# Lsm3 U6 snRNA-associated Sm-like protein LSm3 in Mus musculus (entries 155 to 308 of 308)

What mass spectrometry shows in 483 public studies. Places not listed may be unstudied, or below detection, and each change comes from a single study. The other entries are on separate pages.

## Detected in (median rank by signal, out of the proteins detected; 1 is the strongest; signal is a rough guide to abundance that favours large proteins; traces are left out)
- neural retina; #2200 of 6200 (2 studies, 770 to 3600)
- kidney medullary cells; #1800 of 4200 (1 study)
- LM3 cells; #2100 of 5800 (1 study)
- bone marrow-derived dendritic cells; #1600 of 3200 (1 study)
- natural killer cells; #1900 of 4600 (2 studies, 680 to 3200)
- bone marrow-derived macrophages; #1900 of 4300 (10 studies, middle half 1700 to 2200)
- heart; #2000 of 4800 (14 studies, middle half 1600 to 2400)
- ileum; #1800 of 3800 (2 studies, 520 to 3000)
- Th17 cells; #2200 of 6000 (1 study)
- peritoneal exudate cells; #2000 of 4700 (1 study)
- sublingual gland; #1800 of 3900 (1 study)
- hippocampal CA pyramidal cell layer; #1800 of 3800 (1 study)
- MEF cells; #2100 of 5100 (1 study)
- gastruloids; #2100 of 5000 (1 study)
- Paneth cells; #2000 of 4600 (1 study)
- bone marrow neutrophils; #1800 of 3700 (2 studies, 1800 to 1900)
- Y1 cells; #1800 of 3400 (1 study)
- dentate gyrus; #1900 of 3800 (2 studies, 1800 to 2000)
- RIL-175 cells; #1300 of 1900 (1 study)
- intestinal crypts; #1900 of 3800 (2 studies, 1400 to 2400)
- preosteoclasts; #2300 of 5600 (1 study)
- pancreas; #2600 of 7400 (2 studies, 1600 to 3700)
- striatum; #2500 of 6500 (3 studies, 1700 to 4100)
- bone marrow-derived macrophages (Mus musculus with Mycobacterium avium); #1400 of 2100 (1 study)
- tail tendon; #1500 of 2300 (1 study)
- frontal cortex; #2300 of 5400 (2 studies, 2200 to 2300)
- back skin; #1900 of 3600 (1 study)
- iKras PDAC cells; #2300 of 5100 (1 study)
- forepaw; #1900 of 3500 (1 study)
- cerebral cortex; #2700 of 6800 (7 studies, 1200 to 5100)
- B cells; #2200 of 4700 (2 studies, 1700 to 2800)
- Hoxb8-FL cells; #1700 of 2600 (1 study)
- RAW264.7 cells; #2400 of 5300 (3 studies, 990 to 2400)
- bone marrow monocytes; #2200 of 4100 (1 study)
- MPC3 cells; #1700 of 2500 (1 study)
- circle of Willis; #2100 of 4000 (1 study)
- peritoneal mast cells; #2300 of 4700 (1 study)
- activated splenocytes; #2400 of 5000 (1 study)
- fibroblasts; #2800 of 6400 (2 studies, 1500 to 4000)
- skin fibroblasts; #2500 of 5400 (1 study)
- heart infarct border zone; #1900 of 2900 (1 study)
- hippocampal neurons; #3000 of 7300 (2 studies, 1800 to 4200)
- J774A.1 cells; #2700 of 5900 (1 study)
- Paneth cells (Mus musculus with Salmonella enterica); #2400 of 4600 (1 study)
- marginal zone B cells; #2400 of 4900 (1 study)
- splenic marginal zone B cells; #2500 of 4900 (1 study)
- submandibular gland; #2200 of 3900 (1 study)
- immortalized macrophages; #2500 of 4900 (1 study)
- cecum; #2300 of 4200 (1 study)
- muscle; #2100 of 3500 (1 study)
- AML cells; #2800 of 5600 (1 study)
- left atrium; #2800 of 5500 (1 study)
- lung neutrophils; #2300 of 3800 (1 study)
- heart left ventricle; #2500 of 4200 (1 study)
- lung tumor; #2700 of 5000 (2 studies, 2500 to 3000)
- kidney tubules; #3000 of 6100 (2 studies, 2800 to 3200)
- IMG microglial cells; #3400 of 7700 (2 studies, 2200 to 4600)
- colon epithelial cells; #3000 of 5800 (2 studies, 1300 to 4600)
- B16-F10 cells; #3400 of 7400 (1 study)
- primary neurons; #3800 of 9200 (1 study)
- liver sinusoidal endothelial cells; #3200 of 6500 (1 study)
- right atrium; #3100 of 5500 (1 study)
- corpus callosum; #3000 of 5100 (2 studies, 2900 to 3100)
- NSC-34 cells; #3400 of 6300 (1 study)
- N9 microglia; #3400 of 6300 (1 study)
- CGR8 cells; #3500 of 6000 (1 study)
- distal colon; #3500 of 6000 (1 study)
- proximal colon; #3500 of 5900 (1 study)
- cultured microglia; #3900 of 7000 (1 study)
- tenocytes; #3900 of 6200 (1 study)
- subcutaneous adipose tissue; #3900 of 6200 (2 studies, 1900 to 6000)
- MH22a cells; #4100 of 6300 (1 study)
- dorsal root ganglion; #5000 of 8800 (2 studies, 3400 to 6600)
- prefrontal cortex; #4200 of 6200 (1 study)
- forebrain; #4900 of 7600 (1 study)
- Th2 cells; #5100 of 7200 (1 study)
- visceral adipose tissue; #5700 of 8700 (1 study)
- thalamus; #6000 of 8800 (1 study)

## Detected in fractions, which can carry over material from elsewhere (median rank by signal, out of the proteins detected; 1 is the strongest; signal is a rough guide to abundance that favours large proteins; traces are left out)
- bone marrow neutrophils, neutrophil extracellular traps; #380 of 4600 (1 study)
- bone marrow neutrophils, neutrophil extracellular traps (Mus musculus with SFTS virus); #370 of 4200 (1 study)
- dental epithelium, nucleus; #280 of 2000 (1 study)
- mesothelial cells, cytosol; #420 of 4200 (1 study)
- bone marrow, cytoplasm; #760 of 7300 (1 study)
- small intestinal epithelial cells, cytosol; #640 of 4900 (1 study)
- brain, nucleus; #550 of 3100 (1 study)
- iKras PDAC cells, OOPS organic phase; #560 of 2600 (1 study)
- liver, nucleus; #580 of 2800 (1 study)
- embryonic stem cells, nucleus; #830 of 5400 (2 studies, 700 to 950)
- cortical neuron soma, soma; #870 of 5800 (1 study)
- small intestinal epithelial cells, membranes; #1100 of 6400 (1 study)
- hepatic stellate cells, membranes; #850 of 3900 (1 study)
- mesothelial cells, membranes; #1200 of 6000 (1 study)
- hepatic stellate cells, cytosol; #870 of 3100 (1 study)
- primary hepatocytes, culture medium; #850 of 2900 (1 study)
- gonadal white adipocytes, culture medium; #1400 of 6900 (1 study)
- bone marrow, membranes; #1600 of 8500 (1 study)
- embryonic stem cells, nuclear extract; #1100 of 3800 (1 study)
- cortical neuron neurites, neurites; #1300 of 4500 (1 study)
- embryonic stem cells, chromatin; #1500 of 5700 (2 studies, 960 to 2000)

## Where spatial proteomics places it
- nucleus; RAW264.7 cells

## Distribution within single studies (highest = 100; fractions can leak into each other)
- 4-cell embryo 100, morula 87, late 1-cell embryo 82, 8-cell embryo 74, down to blastocyst 30
- microglia 100, BV-2 cells 36, cultured microglia 7
- kidney 100, liver 98, subcutaneous white adipose tissue 82, large intestine 76, down to spleen 28
- paw skin 100, sciatic nerve 52, dorsal root ganglion 32, dorsal spinal cord 12
- fractions of neural stem cells: nucleus 100, cytosol 69, whole 42
- cerebellum 100, tectum 95, olfactory bulb 78, frontal cortex 74, down to septum 49
- fractions of 4T1 cells: large extracellular vesicles 100, blebbisomes 99, 2800 g pellet 83, small extracellular vesicles 50, down to motile vesicles 36

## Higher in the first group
- trametinib plus nintedanib (3 days) vs untreated — secreted proteins in concentrated culture supernatant of mouse 9091 pancreatic cancer cells — 1.7x (n=3)
- trametinib plus nintedanib (7 days) vs untreated — secreted proteins in concentrated culture supernatant of mouse 9091 pancreatic cancer cells — 1.8x (n=3)
- activated vs naive — primary B cells from mouse lymph nodes — 1.7x (n=3)
- 4 weeks high-fat diet then 4 weeks chow vs 8 weeks regular chow — epididymal visceral white adipose tissue of mice — 1.6x (n=5)
- 72 h vs 0 h — mouse embryonic stem cell-derived gastruloids — 1.7x (n=3)
- medium from Atg7 knockout adipocytes vs medium from wild type adipocytes, both on high-fat diet — medium conditioned for 24 h by gonadal white adipose tissue adipocytes from high-fat-diet-fed mice — 1.7x (n=4)
- CMTR1 conditional knockout (Emx1-Cre) vs wild type — hippocampus of 10-week-old male mice — 1.7x (n=4)
- LPS (6 h) vs untreated, in MARCKS knockout cells — immortalized mouse macrophages with CRISPR MARCKS knockout — 1.5x (n=3)
- liver-specific Uox knockout vs control — kidney of mice with hepatocyte-specific Uox deletion and control mice — 1.6x (n=6)
- late 1-cell embryo vs MII oocyte — mouse oocytes and preimplantation embryos — 1.6x (n=3)
- valinomycin vs vehicle — mouse NIH-3T3 fibroblasts — 3.5x (n=3)
- Stat3 S727 mutant vs wild type — in vitro differentiated Th17 T cells from mouse — quantified only in Stat3 mutant (n=4)

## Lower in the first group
- LPS + IL-4 stimulation vs naive — primary B cells from mouse lymph nodes, activated in culture — 3.9x (n=3)
- LPS and IL-4 (24 h) vs naive — CD19+ B cells sorted from lymph nodes of adult C57BL/6 mice — 5.8x (n=3)
- anti-CD40 (40 h) vs naive — B cells purified from lymph nodes of adult C57BL/6 mice — 1.9x (n=3)
- anti-CD40 + IL-4 (40 h) vs naive — B cells purified from lymph nodes of adult C57BL/6 mice — 2x (n=3)
- Compound 27 Elovl1 inhibitor (7 days) vs vehicle — membrane fraction of bone marrow cells from INR leukemic mice co-cultured with bone marrow endothelial cells — 2.7x (n=3)
- FOXK1 overexpression vs empty vector, both activated with CD3/CD28 for 48 h — primary CD4+ T cells from mice transduced with a Foxk1 vector vs primary CD4+ T cells from mice transduced with an empty vector — 3.3x (n=4)
- CD3/CD28 activation for 48 h vs non-stimulated, empty vector — primary CD4+ T cells from mice transduced with an empty vector — 2x (n=4)
- CD3/CD28 stimulation for 48 h vs not stimulated, Foxk1 knockout — CD8+ T cells from wild-type mice — 3.6x (n=4)
- CRM12 C. rodentium-attached cells (6 dpi) vs uninfected — EpCAM+ colonic epithelial cells sorted from distal colon of C57BL/6 mice — 1.6x (n=3)
- Lonp1 siRNA knockdown (48 h) vs non-targeting siRNA — immortalized mouse embryonic fibroblasts — quantified only in control (n=3)
- day 4 neutrophils vs day 0 progenitors, control cells — neutrophils differentiated from mouse Hoxb8 cells for 4 days vs mouse Hoxb8 cell-derived progenitors, before differentiation — 1.6x (n=3)
- 4 weeks vs 1 week of age — kidney of C57BL/6J mice — 1.6x (n=10)
- late 1-cell embryos vs MII oocytes — late 1-cell embryos of B6D2F1 mice vs metaphase II oocytes of B6D2F1 mice — 1.8x (n=2)
- Apc/Smad4 intestinal cancer cachexia vs wild-type littermates, females — liver of C57BL/6N-background mice — 1.3x (n=2)
- Apc/Smad4 intestinal cancer cachexia vs wild-type littermates, males — liver of C57BL/6N-background mice — 1.5x (n=2)
- 24 h activation with anti-CD3/CD28 vs resting, young mice — naive CD4+ T cells purified from spleens of mice — 1.5x (n=3)
- valinomycin with oleic acid vs valinomycin alone — mouse NIH-3T3 fibroblasts — 2.2x (n=3)
- cycloheximide vs control — mouse NIH/3T3 fibroblasts — 1.5x (n=4)
- Stra8-Cre Rnu11 (U11 snRNA) knockout vs control — testes of postnatal day 14 mice — 1.5x (n=3)

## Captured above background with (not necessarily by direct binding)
- HA-IKZF1 wild-type pull-down vs control cells pull-down — anti-HA pull-downs from mouse B3 pre-B cells — quantified only in IKZF1 wild type (n=3)
- wild-type Morc3-3xFLAG rescue pull-down vs untagged control pull-down — anti-FLAG pull-downs from crosslinked chromatin of mouse embryonic stem cells — quantified only in Morc3 wt rescue (n=3)
- 5' triphosphate dsRNA vs 5' hydroxyl dsRNA — nucleic acid affinity pull-downs from lysates of mouse RAW 264.7 macrophages — 4.8x (n=4)
- 5' cap0 dsRNA vs 5' hydroxyl dsRNA — nucleic acid affinity pull-downs from lysates of mouse RAW 264.7 macrophages — 8.2x (n=4)

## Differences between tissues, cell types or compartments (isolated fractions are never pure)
- MoVes vs large EVs — extracellular vesicles from mouse 4T1 breast cancer cells — 2.3x lower (n=3)
- pericentric heterochromatin vs whole nuclei, brain — Mus musculus brain — 89x lower (n=3)
- isolated brain endothelial cells vs full brain tissue — Mus musculus — 3.4x higher (n=4)
- GFP-positive interneurons vs GFP-negative cells, both from sham mice — Mus musculus — 2.6x higher (n=6)
- GFP-positive interneurons vs GFP-negative cells, both sham — Mus musculus — 2.1x lower (n=6)
- dorsal spinal cord vs dorsal root ganglia — Mus musculus — 2.8x lower (n=6)
- nucleus vs whole cell input — mouse neural stem cells — 2.3x higher (n=4)
- pDC vs cDC2 — Mus musculus — 6x higher (n=4)
- TIS vs parental cell lysate — Mus musculus T-cell blasts — 5.2x lower (n=3)
- exosomes vs parental cell lysate — Mus musculus T-cell blasts — 16x lower (n=3)
- TIS vs parental cell lysate — Mus musculus T-cell blasts — 23x lower (n=3)
- exosomes vs parental cell lysate — Mus musculus T-cell blasts — 2.9x lower (n=3)